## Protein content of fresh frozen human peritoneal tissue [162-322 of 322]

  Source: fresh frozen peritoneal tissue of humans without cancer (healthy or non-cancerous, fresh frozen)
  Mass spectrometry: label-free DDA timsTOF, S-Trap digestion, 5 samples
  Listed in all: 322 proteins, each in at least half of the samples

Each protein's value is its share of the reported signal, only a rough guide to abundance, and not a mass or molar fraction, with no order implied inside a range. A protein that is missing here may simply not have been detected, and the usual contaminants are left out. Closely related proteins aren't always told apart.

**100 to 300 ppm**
Very long-chain specific acyl-CoA dehydrogenase, mitochondrial (ACADVL) [P49748]; Acetyl-CoA acetyltransferase, mitochondrial (ACAT1) [P24752]; Cytoplasmic aconitate hydratase (ACO1) [P21399]; Long-chain-fatty-acid--CoA ligase 1 (ACSL1) [P33121]; Alpha-actinin-3 (ACTN3) [Q08043]; Alcohol dehydrogenase class-3 (ADH5) [P11766]; Alpha-2-HS-glycoprotein (AHSG) [P02765]; Protein AMBP (AMBP) [P02760]; Annexin A4 (ANXA4) [P09525]; Aspartyl/asparaginyl beta-hydroxylase (ASPH) [Q12797]; Zinc-alpha-2-glycoprotein (AZGP1) [P25311]; Flavin reductase (NADPH) (BLVRB) [P30043].
Complement C1q subcomponent subunit C (C1QC) [P02747]; Complement factor H (CFH) [P08603]; Chloride intracellular channel protein 1 (CLIC1) [O00299]; Clathrin heavy chain 1 (CLTC) [Q00610]; Clusterin (CLU) [P10909]; Collagen alpha-2(IV) chain (COL4A2) [P08572]; Collagen alpha-6(VI) chain (COL6A6) [A6NMZ7]; Mast cell carboxypeptidase A (CPA3) [P15088]; Cathepsin D (CTSD) [P07339]; NADH-cytochrome b5 reductase 3 (CYB5R3) [P00387]; Dermatopontin (DPT) [Q07507]; Cytoplasmic dynein 1 heavy chain 1 (DYNC1H1) [Q14204].
Delta(3,5)-Delta(2,4)-dienoyl-CoA isomerase, mitochondrial (ECH1) [Q13011]; Enoyl-CoA hydratase, mitochondrial (ECHS1) [P30084]; EMILIN-1 (EMILIN1) [Q9Y6C2]; Epoxide hydrolase 1 (EPHX1) [P07099]; Fatty acid-binding protein 5 (FABP5) [Q01469]; Neutral alpha-glucosidase AB (GANAB) [Q14697]; Glutathione S-transferase P (GSTP1) [P09211]; Histone H1.5 (H1-5) [P16401]; Hydroxyacyl-coenzyme A dehydrogenase, mitochondrial (HADH) [Q16836]; Heterogeneous nuclear ribonucleoprotein A1 (HNRNPA1/HNRNPA1L2/HNRNPA1L3) [P09651]; Heterogeneous nuclear ribonucleoprotein A3 (HNRNPA3) [P51991]; Heterogeneous nuclear ribonucleoprotein H (HNRNPH1) [P31943].
Heterogeneous nuclear ribonucleoprotein M (HNRNPM) [P52272]; Histidine-rich glycoprotein (HRG) [P04196]; Stress-70 protein, mitochondrial (HSPA9) [P38646]; 60 kDa heat shock protein, mitochondrial (HSPD1) [P10809]; Immunoglobulin kappa variable 2D-40 (IGKV2D-40/IGKV2D-28/IGKV2-28/…) [P01614]; Immunoglobulin kappa variable 3-20 (IGKV3-20/IGKV3D-20) [P01619]; Ras GTPase-activating-like protein IQGAP1 (IQGAP1) [P46940]; Laminin subunit gamma-1 (LAMC1) [P11047]; Lamin-B2 (LMNB2) [Q03252]; Core histone macro-H2A.1 (MACROH2A1) [O75367]; Malate dehydrogenase, cytoplasmic (MDH1) [P40925]; C-1-tetrahydrofolate synthase, cytoplasmic (MTHFD1) [P11586].
Nascent polypeptide-associated complex subunit alpha, muscle-specific form (NACA) [E9PAV3]; Nidogen-1 (NID1) [P14543]; Olfactomedin-like protein 1 (OLFML1) [Q6UWY5]; Protein disulfide-isomerase (P4HB) [P07237]; Protein disulfide-isomerase A4 (PDIA4) [P13667]; Phosphatidylethanolamine-binding protein 1 (PEBP1) [P30086]; Phosphoglycerate mutase 1 (PGAM1) [P18669]; Prohibitin 1 (PHB1) [P35232]; Prohibitin-2 (PHB2) [Q99623]; Periostin (POSTN) [Q15063]; Ras-related protein Rab-1A (RAB1A) [P62820]; Ras-related protein Rap-1b (RAP1B/RAP1A) [P61224].
Large ribosomal subunit protein uL5 (RPL11) [P62913]; Small ribosomal subunit protein eS1 (RPS3A) [P61247]; Ribosome-binding protein 1 (RRBP1) [Q9P2E9]; Reticulon-3 (RTN3) [O95197]; Reticulon-4 (RTN4) [Q9NQC3]; Methanethiol oxidase (SELENBP1) [Q13228]; Plasma protease C1 inhibitor (SERPING1) [P05155]; Solute carrier family 25 member 3 (SLC25A3) [Q00325]; ADP/ATP translocase 3 (SLC25A6) [P12236]; Extracellular superoxide dismutase [Cu-Zn] (SOD3) [P08294]; Stomatin (STOM) [P27105]; 14-3-3 protein beta/alpha (YWHAB) [P31946].

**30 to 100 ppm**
Alpha-1B-glycoprotein (A1BG) [P04217]; Beta-actin-like protein 2 (ACTBL2) [Q562R1]; Angiotensinogen (AGT) [P01019]; Fructose-bisphosphate aldolase C (ALDOC) [P09972]; Rho GTPase-activating protein 1 (ARHGAP1) [Q07960]; Atlastin-3 (ATL3) [Q6DD88]; ATP synthase peripheral stalk subunit b, mitochondrial (ATP5PB) [P24539]; Complement component C9 (C9) [P02748]; Carbonic anhydrase 3 (CA3) [P07451]; Calreticulin (CALR) [P27797]; Adenylyl cyclase-associated protein 1 (CAP1) [Q01518]; Macrophage-capping protein (CAPG) [P40121]; Caveolae-associated protein 2 (CAVIN2) [O95810]; T-complex protein 1 subunit beta (CCT2) [P78371]; T-complex protein 1 subunit delta (CCT4) [P50991]; T-complex protein 1 subunit theta (CCT8) [P50990]; Chymase (CMA1) [P23946]; Cytosolic non-specific dipeptidase (CNDP2) [Q96KP4]; Collagen alpha-1(XVIII) chain (COL18A1) [P39060]; Collagen alpha-2(V) chain (COL5A2) [P05997].
Cysteine and glycine-rich protein 1 (CSRP1) [P21291]; Cathepsin G (CTSG) [P08311]; Dihydrolipoyllysine-residue succinyltransferase component of 2-oxoglutarate dehydrogenase complex, mitochondrial (DLST) [P36957]; Elongation factor 1-delta (EEF1D) [P29692]; Elongation factor 1-gamma (EEF1G) [P26641]; EH domain-containing protein 1 (EHD1) [Q9H4M9]; Extended synaptotagmin-1 (ESYT1) [Q9BSJ8]; Electron transfer flavoprotein subunit alpha, mitochondrial (ETFA) [P13804]; Ezrin (EZR) [P15311]; Fumarate hydratase, mitochondrial (FH) [P07954]; Filamin-B (FLNB) [O75369]; Filamin-C (FLNC) [Q14315]; Vitamin D-binding protein (GC) [P02774]; Guanine nucleotide-binding protein G(I)/G(S)/G(T) subunit beta-1 (GNB1/GNB2) [P62873]; Histone H1.10 (H1-10) [Q92522]; Trifunctional enzyme subunit beta, mitochondrial (HADHB) [P55084]; 3-hydroxyisobutyrate dehydrogenase, mitochondrial (HIBADH) [P31937]; Heterogeneous nuclear ribonucleoprotein K (HNRNPK) [P61978]; Heterogeneous nuclear ribonucleoprotein U (HNRNPU) [Q00839]; Heterochromatin protein 1-binding protein 3 (HP1BP3) [Q5SSJ5].
Isocitrate dehydrogenase [NADP], mitochondrial (IDH2) [P48735]; BTB/POZ domain-containing protein KCTD12 (KCTD12) [Q96CX2]; Laminin subunit alpha-4 (LAMA4) [Q16363]; Lamin-B1 (LMNB1) [P20700]; Prolow-density lipoprotein receptor-related protein 1 (LRP1) [Q07954]; Amine oxidase [flavin-containing] A (MAOA) [P21397]; Malate dehydrogenase, mitochondrial (MDH2) [P40926]; Myosin-11 (MYH11) [P35749]; Myosin light polypeptide 6 (MYL6) [P60660]; Nucleolin (NCL) [P19338]; Olfactomedin-like protein 3 (OLFML3) [Q9NRN5]; Platelet-activating factor acetylhydrolase IB subunit beta (PAFAH1B1) [P43034]; ATP-dependent 6-phosphofructokinase, liver type (PFKL) [P17858]; Plastin-3 (PLS3) [P13797]; Prothymosin alpha (PTMA) [P06454]; Ras-related protein Rab-11B (RAB11B/RAB11A) [Q15907]; Ras-related protein Rab-2A (RAB2A/RAB2B) [P61019]; Receptor expression-enhancing protein 5 (REEP5) [Q00765]; Large ribosomal subunit protein uL3 (RPL3) [P39023]; Large ribosomal subunit protein eL6 (RPL6) [Q02878].
Dolichyl-diphosphooligosaccharide--protein glycosyltransferase subunit 2 (RPN2) [P04844]; Protein S100-A9 (S100A9) [P06702]; Septin-11 (SEPTIN11) [Q9NVA2]; Serpin B6 (SERPINB6) [P35237]; Heparin cofactor 2 (SERPIND1) [P05546]; Pigment epithelium-derived factor (SERPINF1) [P36955]; Superoxide dismutase [Cu-Zn] (SOD1) [P00441]; Spectrin alpha chain, erythrocytic 1 (SPTA1) [P02549]; Spectrin beta chain, erythrocytic (SPTB) [P11277]; Tubulointerstitial nephritis antigen-like (TINAGL1) [Q9GZM7]; Transmembrane emp24 domain-containing protein 2 (TMED2) [Q15363]; Tensin-1 (TNS1) [Q9HBL0]; UTP--glucose-1-phosphate uridylyltransferase (UGP2) [Q16851]; Cytochrome b-c1 complex subunit 2, mitochondrial (UQCRC2) [P22695]; Vacuolar protein sorting-associated protein 35 (VPS35) [Q96QK1]; Tryptophan--tRNA ligase, cytoplasmic (WARS1) [P23381]; X-ray repair cross-complementing protein 6 (XRCC6) [P12956].

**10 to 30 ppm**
Adenylate kinase isoenzyme 1 (AK1) [P00568]; Cullin-associated NEDD8-dissociated protein 1 (CAND1) [Q86VP6]; Coatomer subunit beta (COPB1) [P53618]; Rab GDP dissociation inhibitor beta (GDI2) [P50395]; Laminin subunit beta-2 (LAMB2) [P55268]; Alpha-parvin (PARVA) [Q9NVD7]; Peroxiredoxin-like 2A (PRXL2A) [Q9BRX8]; Large ribosomal subunit protein eL18 (RPL18) [Q07020]; Small ribosomal subunit protein uS10 (RPS20) [P60866]; Mitochondrial 2-oxoglutarate/malate carrier protein (SLC25A11) [Q02978]; Stomatin-like protein 2, mitochondrial (STOML2) [Q9UJZ1]; Talin-2 (TLN2) [Q9Y4G6].